Title: A0A287Q8Z0, Meth_synt_1 domain-containing protein, Hordeum vulgare

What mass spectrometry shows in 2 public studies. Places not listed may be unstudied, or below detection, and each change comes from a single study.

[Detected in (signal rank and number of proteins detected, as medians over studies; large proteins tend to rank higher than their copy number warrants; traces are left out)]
root; #45 of 1900 (1 study)
shoot; #79 of 1800 (1 study)
root tip; #1100 of 3900 (1 study)

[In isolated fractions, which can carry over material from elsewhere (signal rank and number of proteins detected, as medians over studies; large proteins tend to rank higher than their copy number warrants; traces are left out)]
root tip, chromosome-depleted fraction; #620 of 4200 (1 study)
root tip, chromosomes; #750 of 3400 (1 study)